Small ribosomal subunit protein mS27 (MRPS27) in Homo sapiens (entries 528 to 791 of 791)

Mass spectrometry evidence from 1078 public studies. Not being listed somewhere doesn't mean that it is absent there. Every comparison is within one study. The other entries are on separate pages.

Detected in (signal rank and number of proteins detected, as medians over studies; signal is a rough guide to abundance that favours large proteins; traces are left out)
- peripheral blood mononuclear cells; #2600 of 6100 (4 studies, 1400 to 3200)
- HLE-B3 cells; #2300 of 4600 (1 study)
- internal thoracic artery endothelial cells; #1900 of 3000 (1 study)
- ECRF24 cells; #2000 of 3300 (1 study)
- skin fibroblasts; #2200 of 4100 (6 studies, 1700 to 6200)
- 2-cell embryo; #2700 of 6100 (1 study)
- NLF cells; #2000 of 3600 (1 study)
- pancreatic stellate cells; #2200 of 4200 (1 study)
- NCI-H838 cells; #1900 of 3100 (1 study)
- chronic lymphocytic leukemia cells; #2000 of 3400 (2 studies, 1900 to 2100)
- paraganglioma; #2000 of 3500 (1 study)
- Caki-1 cells; #2000 of 3400 (1 study)
- cervical squamous cell carcinoma cells; #2700 of 6300 (1 study)
- hepatic progenitor cells; #2000 of 3400 (1 study)
- HFFF-TERT fibroblasts (Homo sapiens with Human betaherpesvirus 5); #2900 of 7000 (2 studies, 2700 to 3100)
- iPSC-derived cortical neurons; #2600 of 5500 (2 studies, 2300 to 2800)
- monocytes; #1800 of 2800 (1 study)
- MO3.13 cells; #1900 of 3200 (1 study)
- MOLT-16 cells; #2000 of 3400 (1 study)
- SU-DIPGXIII cells; #1800 of 2600 (1 study)
- lung; #3000 of 7300 (4 studies, 1100 to 4600)
- myotubes; #1800 of 2500 (1 study)
- HSB-2 cells; #2000 of 3300 (1 study)
- pancreatic neuroendocrine neoplasm; #2900 of 7000 (1 study)
- KURAMOCHI cells; #2500 of 5100 (1 study)
- trophectoderm stem cells; #1900 of 3000 (1 study)
- cardiac endothelial cells; #3200 of 8400 (1 study)
- Huh-7 Lunet cells; #1800 of 2700 (1 study)
- ALL-SIL cells; #2000 of 3300 (1 study)
- LPS141 cells; #2900 of 6600 (1 study)
- mesenchymal stem cells; #2400 of 4800 (4 studies, 1300 to 3300)
- VL-17A cells; #2800 of 6100 (1 study)
- HFFF-TERT fibroblasts (Homo sapiens with human cytomegalovirus); #2700 of 5800 (1 study)
- naive T cells; #2600 of 5400 (1 study)
- BT40 cells; #2400 of 4600 (1 study)
- astrocytes; #2400 of 4800 (2 studies, 2200 to 2700)
- HFFF-TERT fibroblasts (Homo sapiens with Vaccinia virus); #3000 of 6900 (2 studies, 2200 to 3700)
- MCF7-TR cells; #2000 of 3100 (1 study)
- intracellular in epithelial cells (Pseudomonas aeruginosa with Homo sapiens); #2300 of 4200 (1 study)
- primary hepatocytes; #2600 of 5400 (2 studies, 1800 to 3400)
- HFFF-TERT fibroblasts; #3000 of 6900 (2 studies, 2100 to 3800)
- vertebra bone marrow; #2600 of 5400 (1 study)
- BJ-5ta cells; #2900 of 6400 (1 study)
- SiHa cells (Homo sapiens with Human papillomavirus type 16); #2200 of 3900 (1 study)
- H1975 cells; #2000 of 3000 (1 study)
- pelvis bone marrow; #2700 of 5500 (1 study)
- HGEK-16 gingival keratinocytes (Homo sapiens with Aggregatibacter aphrophilus); #2100 of 3300 (1 study)
- hepatocytes; #2400 of 4500 (5 studies, 1600 to 2500)
- low-grade serous ovarian carcinoma cell lines; #2700 of 5500 (1 study)
- thoracic aorta; #3000 of 6800 (1 study)
- liver; #2500 of 4900 (14 studies, middle half 2100 to 2900)
- stem cell-derived cardiomyocyte aggregates; #2300 of 4000 (1 study)
- skin; #2600 of 5000 (2 studies, 2400 to 2800)
- liver endothelial cells; #3400 of 8400 (1 study)
- RERF-LC-KJ cells; #2100 of 3300 (1 study)
- ovarian carcinoma; #2400 of 4400 (1 study)
- LP-1 cells; #3300 of 8100 (1 study)
- hESC-derived organoids; #3100 of 7200 (1 study)
- aortic smooth muscle cells; #2700 of 5300 (1 study)
- iris; #1900 of 2800 (1 study)
- pancreatic tumor; #3300 of 8200 (2 studies, 3000 to 3700)
- Caki-2 cells; #2100 of 3300 (1 study)
- neuroepithelial stem cells; #2100 of 3200 (1 study)
- choroid plexus organoids; #3000 of 6300 (1 study)
- differentiated neurons; #2100 of 3200 (1 study)
- HGEK-16 gingival keratinocytes (Homo sapiens with Aggregatibacter actinomycetemcomitans); #2200 of 3300 (1 study)
- LM2 cells; #3200 of 7400 (1 study)
- brain; #2700 of 5100 (3 studies, 1800 to 2900)
- tonsil; #2700 of 5000 (1 study)
- temporal cortex; #2600 of 4800 (2 studies, 2500 to 2700)
- bronchial epithelial cells; #2600 of 4600 (2 studies, 1900 to 3300)
- anterior lens capsule; #2800 of 5500 (1 study)
- monocyte-derived macrophages; #2900 of 5700 (5 studies, 720 to 3600)
- iPSC-derived astrocytes (Homo sapiens with JC polyomavirus); #3300 of 7600 (1 study)
- HaCaT cells (Homo sapiens with Human alphaherpesvirus 1); #2900 of 5800 (1 study)
- PeTa cells; #2300 of 3700 (1 study)
- K029A cells; #3100 of 6600 (1 study)
- HPB-ALL cells; #2200 of 3200 (1 study)
- HMEC-1 cells; #2300 of 3300 (1 study)
- skull bone marrow; #2600 of 4300 (1 study)
- melanoma; #3400 of 7400 (2 studies, 2100 to 4600)
- CD34+ hematopoietic stem/progenitor cells; #3300 of 7000 (1 study)
- blood outgrowth endothelial cells; #3600 of 8300 (1 study)
- iPSC-derived midbrain progenitor cells; #3200 of 6700 (1 study)
- thyroid gland; #2500 of 4000 (1 study)
- dermal fibroblasts; #3000 of 5800 (6 studies, 1800 to 3400)
- SK-OV-3 cells; #2800 of 4900 (2 studies, 2400 to 3100)
- breast; #3200 of 6600 (2 studies, 3000 to 3500)
- SK-MEL-239 cells; #2700 of 4700 (1 study)
- NCI-H929 cells; #3700 of 8500 (1 study)
- ileum; #2400 of 3500 (1 study)
- prostate cancer organoids; #3400 of 7100 (1 study)
- Tig120 fibroblasts; #2400 of 3500 (1 study)
- CaOV3 cells; #2900 of 5000 (1 study)
- fibroblasts (Homo sapiens with Murine respirovirus); #3600 of 7300 (1 study)
- coronary artery smooth muscle cells; #2600 of 3800 (1 study)
- hippocampus; #3000 of 5000 (2 studies)
- OPM-2 cells; #3800 of 8100 (1 study)
- perirhinal cortex; #3000 of 4900 (1 study)
- white matter; #3600 of 6900 (1 study)
- LGG275 astrocytoma cells; #3100 of 5300 (1 study)
- CA1 region of hippocampus; #3100 of 5300 (1 study)
- cerebral cortex; #3200 of 5600 (3 studies, 2500 to 4400)
- kidney organoids; #2800 of 4200 (1 study)
- A549-ACE2 cells (Homo sapiens with Severe acute respiratory syndrome-related coronavirus); #3300 of 5700 (1 study)
- bronchial epithelial cells (Homo sapiens with Severe acute respiratory syndrome coronavirus 2); #3200 of 5400 (1 study)
- carotid atherosclerotic plaque; #3000 of 4400 (1 study)
- dental pulp stem cells; #2900 of 4400 (1 study)
- hippocampal graft (Homo sapiens with Mus musculus); #3900 of 7600 (1 study)
- metastatic pancreatic ductal adenocarcinoma tumor; #3800 of 7000 (1 study)
- bronchial epithelial cells (Homo sapiens with Severe acute respiratory syndrome-related coronavirus); #3400 of 5400 (1 study)
- substantia nigra; #3400 of 5200 (1 study)
- head and neck squamous cell carcinoma tumor; #4500 of 9200 (1 study)
- entorhinal cortex; #3300 of 4800 (1 study)
- dentate gyrus; #3400 of 4900 (1 study)
- brain organoids (Homo sapiens with Oropouche virus); #3500 of 5200 (1 study)
- KBM-7 cells; #4400 of 7500 (1 study)
- articular chondrocytes; #4700 of 7200 (1 study)

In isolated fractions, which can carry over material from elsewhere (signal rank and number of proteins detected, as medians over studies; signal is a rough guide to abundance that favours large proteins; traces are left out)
- HEK293T cells, mitoribosomes; #24 of 580 (1 study)
- PC-3 cells, membranes; #180 of 4600 (1 study)
- HEK293T cells, mitochondria; #190 of 2800 (3 studies, 180 to 240)
- U2OS cells, mitochondria-enriched membranes; #260 of 3900 (1 study)
- K562 cells, mitochondria soluble fraction; #200 of 2200 (1 study)
- SH-SY5Y cells, mitochondria; #310 of 3000 (1 study)
- U2OS cells, mitochondrial membranes; #360 of 3600 (1 study)
- HEK293 cells, polysome fractions 9-10; #320 of 2900 (1 study)
- HEK293 cells, mitochondria; #350 of 3100 (6 studies, 97 to 600)
- K562 cells, mitochondria; #410 of 3100 (1 study)
- HAP1 cells, mitochondria; #410 of 2700 (1 study)
- mammary epithelial cells, ribosomes; #250 of 880 (1 study)
- induced pluripotent stem cells, mitochondria-enriched membranes; #530 of 3300 (1 study)
- U2OS cells, mitochondria; #420 of 2100 (1 study)
- MOLM-13 cells, mitochondria; #430 of 2100 (1 study)
- HEK293F cells, microsomes; #570 of 3500 (1 study)
- pancreatic cancer cell lines, nucleus; #540 of 2800 (1 study)
- SH-SY5Y cells, extracellular neuromelanin-like granules; #470 of 1900 (1 study)
- HepG2 cells, mitochondria; #460 of 1700 (1 study)
- umbilical vein endothelial cells, mitochondria; #610 of 2900 (1 study)
- Jurkat cells, nucleus; #500 of 1900 (1 study)
- MIA PaCa-2 cells, membranes; #550 of 2300 (1 study)
- AMO-1 cells, cell surface; #750 of 3400 (1 study)
- IMR-90 cells, insoluble fraction; #1100 of 7300 (1 study)
- LNCaP cells, extracellular vesicles; #820 of 3800 (1 study)
- H1299 cells, nuclear inclusions; #770 of 3300 (1 study)
- PC-3 cells, extracellular vesicles; #810 of 3600 (1 study)
- umbilical vein endothelial cells, mitochondria (Homo sapiens with Acinetobacter baumannii); #700 of 2600 (1 study)
- Huh7 cells, cytoplasm; #1100 of 5700 (1 study)
- HEK293 cells, nucleoplasm; #910 of 4000 (1 study)
- K562 cells, NP-40-soluble fraction; #1100 of 5400 (1 study)
- glioblastoma cells, mitochondria-associated membranes; #1300 of 7500 (1 study)
- BEAS-2B cells, cytoplasm; #1000 of 3800 (1 study)
- LAPC-4 cells, extracellular vesicles; #1200 of 5600 (1 study)
- HCT116 cells, nucleus; #1100 of 4100 (2 studies, 880 to 1300)
- kidney organoids, cellular fraction; #1200 of 4100 (1 study)
- HEK293 cells, soluble fraction; #1200 of 4300 (1 study)
- cerebral cortex, synaptoneurosomes; #1600 of 5400 (1 study)
- engineered vascular tissue, ECM-enriched extract (guanidine); #1900 of 7800 (1 study)
- fibroblasts, organelles (Homo sapiens with Murine respirovirus); #1800 of 6700 (1 study)
- fibroblasts, organelles; #1800 of 6700 (1 study)
- HEK293T cells, microsomes; #1900 of 6400 (1 study)
- engineered vascular tissue, soluble extract; #2200 of 8100 (1 study)

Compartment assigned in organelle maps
- mitochondrion; U2OS cells, Flp-In 293 cells, MRC-5 cells, fibroblasts, HFFF2 cells, liver, HEK293 cells, SGBS adipocytes, THP-1 cells, iPSC-CMs, CFBE41o- cells, A549 cells

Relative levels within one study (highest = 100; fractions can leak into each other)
- T47D cells 100, CAL-51 cells 76, HCC1419 cells 70, MCF7 cells 68, down to SUM149PT cells 52
- HL-60 cells 100, ME-1 cells 76, PLB-985 cells 67, SD-1 cells 66, down to RS4;11 cells 30
- KYSE-270 cells 100, SU.86.86 cells 75, TT cells 60, COR-L24 cells 28
- fractions of trophectoderm stem cells: nanovesicles 100, whole 41
- HepG2 cells 100, HuH-1 cells 55, HLF cells 53, HuH-6 cells 53, down to SNU-387 cells 33
- AsPC-1 cells 100, PANC-1 cells 48, HPAC cells 35, SW1990 cells 34, down to Panc 10.05 cells 22
- HepG2 cells 100, PH5CH-LTm cells 74, PH5CM-LTb1 cells 61, HuH-1 cells 55, down to SNU-387 cells 32
- MCF10A cells 100, BT-549 cells 61, MDA-MB-231 cells 49
- fractions of HEK293T cells: whole 100, microsomes 39, REEP5-positive ER membrane vesicles 28
- fractions of HEK293T cells: whole 100, SEC61b-positive ER membrane vesicles 61, microsomes 42
- fractions of MDA-MB-231 cells: motile vesicles 100, blebbisomes 57, large extracellular vesicles 14, small extracellular vesicles 2

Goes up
- primary B cells isolated from human peripheral blood and cultured | EBV infection (2 days) vs uninfected | 1.5x (n=3)
- primary B cells isolated from human peripheral blood and cultured | EBV infection (4 days) vs uninfected | 1.6x (n=3)
- primary B cells isolated from human peripheral blood and cultured | EBV infection (7 days) vs uninfected | 1.4x (n=3)
- primary B cells isolated from human peripheral blood and cultured | EBV infection (14 days) vs uninfected | 1.4x (n=3)
- primary B cells isolated from human peripheral blood and cultured | EBV infection (28 days) vs uninfected | 1.7x (n=3)
- sorted CD14++CD16- classical blood monocytes of adults | ARDS vs healthy control | 3.9x (n=4)
- human bone marrow-derived mesenchymal stromal cells expanded in culture | adipogenic differentiation (14 days) vs undifferentiated | 2.4x (n=5)
- primary chronic lymphocytic leukemia B cells from peripheral blood of patients, cultured ex vivo | 96 h after BCR stimulation vs before stimulation | 1.6x (n=6)
- normal human dermal fibroblasts cultured in vitro | conversion into adipocyte-like cells vs non-converted fibroblasts | 2.3x (n=6)
- adipocytes differentiated in culture from stromal vascular fraction cells of human subcutaneous adipose tissue | rosiglitazone vs solvent control | 2x (n=7)
- human HFF-1 foreskin fibroblasts | HCMV infection (72 h) vs mock, in wild-type cells | 1.6x (n=4)
- human HFF-1 foreskin fibroblasts | HCMV infection (72 h) vs mock, in ZAP knockout cells | 1.7x (n=4)
- human HL-60 acute myeloid leukemia cells | venetoclax-azacitidine resistant subline vs parental | 1.6x (n=4)
- human HMC3 microglial cells | narciclasine (24 h) vs DMSO | 1.6x (n=3)
- human HMC3 microglial cells | Torin2 (24 h) vs DMSO | 1.6x (n=3)
- human induced pluripotent stem cells 201B7 vs human dermal fibroblasts HDF1388 in culture | iPSC 201B7 vs parental dermal fibroblasts | 2x (n=3)
- human NGN3-inducible iPSC-derived neurons (NGN3m line) differentiated in culture | day 5 vs day 3 of doxycycline-induced NGN3 differentiation | 1.7x (n=3)
- human K562 chronic myeloid leukemia cells and their imatinib-resistant derivative ImR | imatinib-resistant ImR vs parental K562, both drug-free | 2.5x (n=4)
- liver tissue from patients with hepatocellular carcinoma | hepatocellular carcinoma tumor vs adjacent non-tumor tissue | 2x (n=124)
- liver tissue of hepatocellular carcinoma patients | hepatocellular carcinoma tumor vs matched adjacent non-tumor tissue | 1.6x (n=8)
- immune cell-depleted cell pellets (tumor, hepatocyte and stromal cells) from liver tissue of patients with hepatocellular carcinoma | hepatocellular carcinoma tumor vs adjacent non-tumorous liver | 2.3x (n=29)
- human MCF-7 breast cancer cells FACS-sorted from 3D spheroids | co-culture with neural progenitor cells vs spheroids alone | 1.4x (n=4)
- human MM.1S multiple myeloma cells | E14 (1 µM, 18 h) vs DMSO | 1.8x (n=4)
- human PANC-1 pancreatic cancer cells | PRLX-93936 (500 nM, 10 h) vs DMSO | 1.7x (n=3)
- pancreatic cells differentiated in vitro from human embryonic stem cell line HUES8 | day 59 duct-like organoids vs day 13 pancreatic progenitors | 1.3x (n=3)
- single human PC3 prostate cancer cells | cisplatin-induced drug-resistant cells vs parental | 1.9x (n=72)

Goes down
- human BT-549 breast cancer cells vs human MCF-10A breast epithelial cells | BT-549 triple-negative breast cancer cells vs non-tumorigenic MCF-10A cells | 1.6x (n=9)
- human BxPC-3 pancreatic ductal adenocarcinoma cells | RS-35d (20 µM, 24 h) vs DMSO vehicle | 2x (n=3)
- cultured human cancer cells | IMT1 (96 h) vs untreated | 1.8x (n=5)
- engineered cardiac microtissues from human embryonic stem cell-derived cardiomyocytes and fibroblasts | hESC-macrophage engraftment vs no macrophages, day 3 | 1.6x (n=7)
- human cerebral organoids derived from stem cells | day 25 vs day 0 of differentiation | 1.4x (n=4)
- human cerebral organoids derived from stem cells | day 43 vs day 0 of differentiation | 1.7x (n=4)
- human cerebral organoids derived from stem cells | day 70 vs day 0 of differentiation | 1.8x (n=4)
- human cerebral organoids derived from stem cells | day 120 vs day 0 of differentiation | 1.9x (n=4)
- human DU145 prostate cancer cells | GC7 vs untreated | 2.8x (n=3)
- embryoid bodies differentiated from human hi12 iPSCs vs human hi12 induced pluripotent stem cells | embryoid bodies vs iPSCs | 1.3x (n=3)
- embryoid bodies differentiated from human H9 embryonic stem cells vs human H9 embryonic stem cells | embryoid body differentiation vs undifferentiated stem cells | 1.3x (n=3)
- embryoid bodies differentiated from human HS980 embryonic stem cells vs human HS980 embryonic stem cells | embryoid body differentiation vs undifferentiated stem cells | 1.5x (n=3)
- microdissected parenchymal regions of pancreas from pancreatic ductal adenocarcinoma patients | neoplastic parenchyma vs histologically healthy acinar parenchyma | 1.5x (n=9)
- human HCT116 colorectal cancer cells | CSC-enriched spheroids in serum-free 3D culture vs adherent parental cells in serum-containing medium | 3.8x (n=3)
- human HEK293 cells | MRPS27 knockout vs wild type | quantified only in wild-type (n=4)
- human HEK293 cells | MRPS31 knockout vs wild type | 1.6x (n=4)
- human HEK293 cells | MFN2 knockout vs wild type | 1.5x (n=5)
- human HEK293 cells | COX6B1 knockout vs wild type | 2.3x (n=3)
- human HEK293 cells | ATP5F1B knockout vs wild type | 1.8x (n=3)
- human HEK293T cells | chronic heat stress 39 °C for 4 days vs 37 °C, Hsp90α knockout | 1.9x (n=3)
- human HEK293T cells | chronic heat stress 39 °C for 4 days vs 37 °C, Hsp90β knockout | 1.8x (n=3)
- human HEK293T cells | MLN4924 vs DMSO in cysteine-free medium | 1.9x (n=4)
- human induced pluripotent stem cells undergoing hepatogenic differentiation | day 12 of hepatogenic differentiation vs day 0 undifferentiated | 1.7x (n=4)
- human HT-29 colorectal adenocarcinoma cells | 25 µM mitragynine (24 h) vs DMSO vehicle | 1.6x (n=5)
- human hTERT RPE-1 retinal pigment epithelial cells | ionizing radiation-induced senescence vs proliferating cells | 1.7x (n=4)
- human imBMEP-A immortalized bone marrow erythroid progenitor cells | day 7 vs day 0 of differentiation | 3.4x (n=8)
- human hiPSC-derived Ngn2-induced neurons vs human hiPSCs | Ngn2-induced neurons (18 days) vs hiPSCs | 1.9x (n=2)
- H9 human embryonic stem cells differentiating into induced neurons by NGN2 induction | day 1 vs day 0 of neuronal differentiation | 1.3x (n=2)
- H9 human embryonic stem cells differentiating into induced neurons by NGN2 induction | day 2 vs day 0 of neuronal differentiation | 1.4x (n=2)
- H9 human embryonic stem cells differentiating into induced neurons by NGN2 induction | day 4 vs day 0 of neuronal differentiation | 1.4x (n=2)
- H9 human embryonic stem cells differentiating into induced neurons by NGN2 induction | day 6 vs day 0 of neuronal differentiation | 1.4x (n=2); this study has 3 more such comparisons
- human iPSC-derived NGN2-induced glial-free excitatory neurons (igNeurons) differentiated from iPSCs | 9 days of differentiation vs undifferentiated iPSCs | 1.8x (n=3)
- human KOLF2.1J iPSCs differentiated into neurons in culture | day 14 of neuronal differentiation vs undifferentiated iPSCs | 1.6x (n=5)
- human KOLF2.1J iPSCs differentiated into neurons in culture | day 21 of neuronal differentiation vs undifferentiated iPSCs | 1.6x (n=5)
- human KOLF2.1J iPSCs differentiated into neurons in culture | day 28 of neuronal differentiation vs undifferentiated iPSCs | 2x (n=5)
- lysosomes isolated by Lyso-IP from human K562 CRISPRi cells (total lysosomal extract) | ATP6V1E1 knockdown vs non-targeting control | 1.3x (n=3)
- human LUHMES cells differentiated towards neurons in culture | day 15 of differentiation vs day 0, wild type | 2.4x (n=3)
- monocyte-derived myeloid cells from healthy human blood donors vs monocytes from healthy human blood donors | M1 macrophages vs monocytes | 2.8x (n=3)
- monocyte-derived myeloid cells from healthy human blood donors vs monocytes from healthy human blood donors | M2 macrophages vs monocytes | 3.3x (n=3)
- human MCF10A cells | TGF-β1 (10 days) vs untreated | 1.4x (n=2)
- human MDA-MB-231 triple-negative breast cancer cells | TR-57 (150 nM, 48 h) vs DMSO vehicle | 3.5x (n=11)
- human MDA-MB-231 breast cancer cells vs human MCF-10A breast epithelial cells | MDA-MB-231 triple-negative breast cancer cells vs non-tumorigenic MCF-10A cells | 2x (n=9)
- human MO3.13 oligodendroglial cell line | PMA (96 h) vs untreated | 1.5x (n=3)
- 3D neural stem cell spheroids derived from human SBAD2 iPSCs by neural induction vs human SBAD2 induced pluripotent stem cells | day 21 neural stem cells vs day 0 iPSCs | 2.3x (n=5)
- human ReNcell neural stem cells differentiated into neurons | day 8 vs day 0 of neuronal induction, 2D culture | 1.8x (n=2)
- human ReNcell neural stem cells differentiated into neurons | day 18 vs day 0 of neuronal induction, 2D culture | 1.7x (n=2)
- human ReNcell neural stem cells differentiated into neurons | day 18 vs day 0 of neuronal induction, 3D culture | 1.3x (n=2)
- in vitro differentiated human SGBS adipocytes | 10 µM TBBPA vs DMSO (8 days) | 1.6x (n=4)
- human SUM159 breast cancer cells | MZ1-resistant vs parental | 1.5x (n=4)

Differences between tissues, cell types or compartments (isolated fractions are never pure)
- Homo sapiens CD4+ T cells | membrane/organelle fraction vs cytosol, resting cells | 5.3x higher (n=3)
- cortical brain tissue of healthy adult humans | isolated cerebral vessels vs bulk cortical tissue | 2.6x higher (n=4)
- Homo sapiens | fibroblasts vs iPSCs | 1.5x lower (n=3)
- Homo sapiens | foreskin fibroblasts vs H9 embryonic stem cells | 1.6x lower (n=3)
- Homo sapiens foreskin fibroblasts | nuclear vs cytoplasmic fraction, mock-infected | 3x lower (n=3)
- human HEK293T cells expressing cleavable epitope-tagged REEP5 | microsomes vs cell lysate | 2.6x lower (n=3)
- human HEK293T cells expressing cleavable epitope-tagged SEC61b | microsomes vs cell lysate | 2.3x lower (n=3)
- Homo sapiens | HepG2 cells vs PH5CH hepatocytes | 2.2x higher (n=3)
- Homo sapiens | Huh-7 Lunet hepatoma cells vs HEK293 cells | 1.9x lower (n=4)
- Homo sapiens iPSC-derived cortical neurons | neurites vs somata, wild-type ZNF804A | 1.6x lower (n=5)
- extracellular vesicles from human MDA-MB-231 breast cancer cells | MoVes vs small EVs | 44x higher (n=3)
- human neural stem cells | nucleus vs whole cell input | 1.6x lower (n=4)
- human neural stem cells | nucleus vs cytosol | 1.6x lower (n=4)
- Homo sapiens | hSYN1::dTomato+ neurons vs SOX2::EGFP+ progenitors at day 90 | 1.4x higher (n=3)

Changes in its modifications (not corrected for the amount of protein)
- K274 acetylation (Q92552): human HAP1 cells | HDAC3 knockout with catalytically inactive HDAC3 vs wild type | 1.4x lower (n=3)
- Y90 phosphotyrosine (Q92552): washed blood platelets from healthy adult volunteers | CRP-XL (10 µg/ml, 5 min) vs resting | 1.4x lower (n=5)